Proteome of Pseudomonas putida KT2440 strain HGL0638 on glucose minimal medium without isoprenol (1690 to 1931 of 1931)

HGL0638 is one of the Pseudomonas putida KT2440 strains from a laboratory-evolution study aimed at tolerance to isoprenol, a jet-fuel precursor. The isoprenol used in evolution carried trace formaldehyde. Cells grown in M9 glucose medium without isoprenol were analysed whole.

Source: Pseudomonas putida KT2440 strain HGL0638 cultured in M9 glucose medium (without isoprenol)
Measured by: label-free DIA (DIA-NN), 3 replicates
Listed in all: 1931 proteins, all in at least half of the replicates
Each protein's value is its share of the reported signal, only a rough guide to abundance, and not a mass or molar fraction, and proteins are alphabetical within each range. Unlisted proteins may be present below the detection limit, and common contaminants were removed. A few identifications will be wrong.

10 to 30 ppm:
gene name	protein
aat	Leucyl/phenylalanyl-tRNA--protein transferase
actP-I	Cation/acetate symporter ActP
ahpF	Alkyl hydroperoxide reductase subunit F
ampC	Beta-lactamase
bioF	8-amino-7-oxononanoate synthase
birA	Bifunctional ligase/repressor BirA
bkdB	Dihydrolipoamide acetyltransferase component of pyruvate dehydrogenase complex
csrA	Translational regulator CsrA
cycA	D-alanine, beta-alanine, D-serine, glycine permease
dinG	ATP-dependent DNA helicase DinG
eco	Ecotin
envZ	histidine kinase
fdhE	Protein FdhE homolog
fusB	Elongation factor G 2
gad	
ggt	Glutathione hydrolase proenzyme
gltP	Probable proton/glutamate-aspartate symporter
hemA	Glutamyl-tRNA reductase
hisQ	Histidine / lysine / arginine / ornithine ABC transporter-permease subunit
hmgR	Hmg transcriptional repressor
holA	DNA polymerase III subunit delta
ispE	4-diphosphocytidyl-2-C-methyl-D-erythritol kinase
kdtA	
kup	Probable potassium transport system protein Kup
ldhA	D-lactate dehydrogenase
mcpP	Methyl-accepting chemotaxis protein McpP
modA	Molybdate-binding periplasmic protein
mqo3	Probable malate:quinone oxidoreductase 3
mrpAB	K(+)/H(+) antiporter subunit A/B
mrpD	K(+)/H(+) antiporter subunit D
nrdR	Transcriptional repressor NrdR
paaZ	Oxepin-CoA hydrolase/3-oxo-5,6-dehydrosuberyl-CoA semialdehyde dehydrogenase
pcaC	4-carboxymuconolactone decarboxylase
phoB	Phosphate regulon transcriptional regulatory protein PhoB
pilJ	Protein PilJ
potA	Spermidine/putrescine import ATP-binding protein PotA
PP_0086	Dodecin flavoprotein
PP_0140	Mce/MlaD domain-containing protein
PP_0262	Thioesterase putative domain-containing protein
PP_0496	Sodium/alanine symporter
PP_0563	diguanylate cyclase
PP_0582	Thiolase family protein
PP_0595	Transcriptional regulator, LysR family
PP_0803	Membrane fusion protein (MFP) family protein
PP_1119	UPF0225 protein PP_1119
PP_1126	Hydrolase
PP_1363	Tetratricopeptide repeat protein
PP_1398	Flavin reductase like domain-containing protein
PP_1497	Transcriptional regulator, TetR family
PP_1516	RND membrane fusion protein
PP_1526	Beta-monoglucosyldiacylglycerol synthase
PP_1717	Uncharacterized protein
PP_1927	NADPH-dependent FMN reductase ArsH
PP_1938	Uncharacterized protein
PP_1941	HTH tetR-type domain-containing protein
PP_1958	Uncharacterized protein
PP_2015	DUF1315 family protein
PP_2023	Glutathione S-transferase family protein
PP_2146	Helicase SNF2/RAD54 family
PP_2153	PilZ domain-containing protein
PP_2307	CHAD domain-containing protein
PP_2308	Acyl-CoA thioesterase II
PP_2345	PepSY domain-containing protein
PP_2354	histidine kinase
PP_2361	Chaperone protein
PP_2418	Cobalamin ABC transporter, periplasmic
PP_2484	Transcriptional regulator, ArsR family
PP_2536	Glutathione S-transferase family protein
PP_2700	Glutathione-dependent peroxiredoxin
PP_2806	Transcriptional regulator, TetR family
PP_2807	Phytanoyl-CoA dioxygenase
PP_2989	NADP-dependent 3-hydroxy acid dehydrogenase YdfG
PP_3024	ATP-binding protein
PP_3107	DUF1795 domain-containing protein
PP_3232	Acetyltransferase, GNAT family
PP_3415	Transcriptional regulator, LacI family
PP_3425	Efflux transporter RND family, MFP subunit
PP_3431	ThiJ/PfpI family protein
PP_3535	Glutathione hydrolase proenzyme
PP_3598	gamma-glutamyl-gamma-aminobutyrate hydrolase
PP_3612	TonB-dependent receptor
PP_3646	Aldehyde dehydrogenase family protein
PP_3705	Uncharacterized protein
PP_3708	Uncharacterized protein
PP_3738	Transcriptional regulator VanR
PP_4115	Uncharacterized protein
PP_4146	Peptide ABC transporter, periplamic peptide-binding protein
PP_4177	Pirin family protein
PP_4306	S-adenosylmethionine-dependent methyltransferase domain-containing protein
PP_4497	Segregation and condensation protein B
PP_4543	N-acetyltransferase
PP_4764	Histone deacetylase family protein
PP_4856	ferroxidase
PP_4940	Glycosyltransferase
PP_4996	Putative pre-16S rRNA nuclease
PP_5019	Ribosomal RNA small subunit methyltransferase E
PP_5023	Putative glutamine transport system permease protein GlnP
PP_5105	Sulfur carrier protein ThiS
PP_5147	Histidinol-phosphatase
PP_5205	EVE domain-containing protein
pykF	
recB	RecBCD enzyme subunit RecB
rimK	Probable alpha-L-glutamate ligase
tctD	Transcriptional regulatory protein tctD
trmD	tRNA (guanine-N(1)-)-methyltransferase
ttgR	Probable HTH-type transcriptional regulator TtgR
uvrC	UvrABC system protein C
wbpY	Glycosyl transferase WbpY
ycfJ	Regulator of flagellation
ycgB	Type IV piliation protein
ydiU	Protein nucleotidyltransferase YdiU
yfbS	Transporter
ypfJ	Zinc metalloprotease

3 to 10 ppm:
symbol	protein
acsA2	Acetyl-coenzyme A synthetase 2
bioC	Malonyl-[acyl-carrier protein] O-methyltransferase
cadA-III	P-type Zn(2+) transporter
calA	Coniferyl alcohol dehydrogenase
catA	
cheR3	Putative methyltransferase Cher3
clsA	Cardiolipin synthase A
czrSA	Sensor protein
eutB	Ethanolamine ammonia-lyase large subunit
flgL	Flagellar hook-associated protein FlgL
flhF	Flagellar biosynthesis protein FlhF
fliI	Flagellum-specific ATP synthase
folA	Dihydrofolate reductase
fruA	protein-N(pi)-phosphohistidine--D-fructose phosphotransferase
gacS	histidine kinase
glyA1	Serine hydroxymethyltransferase 1
hsdR	Type I restriction enzyme EcoAI R protein
ispD	2-C-methyl-D-erythritol 4-phosphate cytidylyltransferase
lgt	Phosphatidylglycerol--prolipoprotein diacylglyceryl transferase
lolB	Outer-membrane lipoprotein LolB
mexT	Transcriptional regulator MexT
mltF	Membrane-bound lytic murein transglycosylase F
murJ	Probable lipid II flippase MurJ
nfxB	HTH-type transcriptional regulator nfxB
nhaP2	K(+)/H(+) antiporter NhaP2
nth	Endonuclease III
Nuh	Ribonucleoside hydrolase
pcaF	
phoQ	histidine kinase
pilG	Protein PilG
PP_0052	Beta-lactamase domain protein, putative hydrolase
PP_0254	Thioesterase
PP_0423	BPL/LPL catalytic domain-containing protein
PP_0521	Uncharacterized protein
PP_0672	cyclic-guanylate-specific phosphodiesterase
PP_0802	Chemotaxis protein
PP_0908	DUF1513 domain-containing protein
PP_1026	Peptidase, M23/M37 family
PP_1374	Beta-ketoadipyl CoA thiolase
PP_1454	Gamma carbonic anhydrase family protein
PP_1459	CBS domain protein
PP_1661	Dehydrogenase subunit
PP_1721	Phosphoserine phosphatase
PP_1737	ABC transporter
PP_1748	Osmoprotectant NAGGN system M42 family peptidase
PP_1793	Glycosyl transferase, group 2 family protein
PP_1959	Uncharacterized protein
PP_1983	PAS/PAC/GAF sensor-containing diguanylate cyclase/phosphodiesterase
PP_2074	Transcriptional regulator, LysR family
PP_2181	Transcriptional regulator, Cro/CI family
PP_2340	Fe-S protein
PP_2403	Chemotaxis protein CheY
PP_2447	Peptidase C39 family protein
PP_2478	Isoquinoline 1-oxidoreductase, beta subunit
PP_2875	Uncharacterized protein
PP_2887	Catalase-related peroxidase
PP_2907	DNA-binding response regulator
PP_2987	HTH hxlR-type domain-containing protein
PP_3125	Transcriptional regulator (Cro/CI family)
PP_3127	Exopolysaccharide transport protein
PP_3290	Universal stress protein family
PP_3300	Transcriptional regulator, tetR family
PP_3362	Transcriptional regulator, AsnC family
PP_3441	Uncharacterized protein
PP_3445	DUF1173 domain-containing protein
PP_3484	Response regulator receiver protein
PP_3509	Bleomycin resistance protein
PP_3627	Uncharacterized protein
PP_3645	L-proline amide hydrolase
PP_3772	Repressor protein-related protein
PP_3960	Transcriptional regulator, TetR family
PP_3994	tRNA 5-methylaminomethyl-2-thiouridine synthase (TusC-like)
PP_4143	Methyltransferase type 11 domain-containing protein
PP_4163	DUF4892 domain-containing protein
PP_4289	Cytochrome c domain-containing protein
PP_4331	Chemotaxis protein
PP_4363	Sensor histidine kinase/response regulator
PP_4399	Glutamine synthetase
PP_4586	M61 glycyl aminopeptidase
PP_4589	D-isomer specific 2-hydroxyacid dehydrogenase family protein
PP_4593	DUF465 domain-containing protein
PP_4662	ABM domain-containing protein
PP_4704	DUF748 domain-containing protein
PP_4707	OsmY-related protein
PP_4754	Transcriptional regulator, TetR family
PP_4920	Lipoprotein
PP_4949	Peptidase, TldD/PmbA family
PP_4954	Uncharacterized protein
PP_5174	Efflux membrane fusion protein, RND family
PP_5226	Lipoprotein, Lppl family
PP_5259	HTH-type transcriptional regulator TrpI
PP_5312	SCP2 domain-containing protein
proC	Pyrroline-5-carboxylate reductase
pydP	PydP transporter, NCS1 nucleoside transporter family
quiA	Quinate dehydrogenase (Quinone)
recJ	Single-stranded-DNA-specific exonuclease RecJ
rmuC	DNA recombination limiting inversions protein
sctC	Sulfur compound ABC transporter-ATP-binding subunit
selB	Selenocysteyl-tRNA-specific translation elongation factor
sigX	
soxA	Sarcosine oxidase subunit alpha
tnpT-II	Cointegrate resolution protein T Tn4652
tonB	Protein TonB
tpm	Thiopurine S-methyltransferase
ureG	Urease accessory protein UreG
ybgJ	Allophanate hydrolase subunit
ycaC-IV	Hydrolase
yehX	Quaternary amine transport ATP-binding protein
yggW	Heme chaperone HemW

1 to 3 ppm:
gene	protein name
csiR	DNA-binding transcriptional repressor
dgt	Deoxyguanosinetriphosphate triphosphohydrolase-like protein
lexA1	LexA repressor 1
lpxH	UDP-2,3-diacylglucosamine hydrolase
mdtA	Multidrug efflux transport system-putative membrane fusion protein
mexB	Efflux pump membrane transporter
miaE	tRNA 2-(methylsulfanyl)-N(6)-isopentenyladenosine(37) hydroxylase
PP_0588	Copper-binding chaperone
PP_1474	TIGR02285 family protein
PP_1686	Glutathione peroxidase
PP_1778	Transport permease protein
PP_2010	Cytochrome b561
PP_3651	histidine kinase
PP_4148	Inner membrane ABC transporter permease protein YejB
PP_4824	histidine kinase
PP_5070	ParA family protein
PP_5160	DUF2059 domain-containing protein
prr	Gamma-aminobutyraldehyde dehydrogenase

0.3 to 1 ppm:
symbol	protein name
czcR-III	Response regulator
PP_0144	Metalloprotease, insulinase family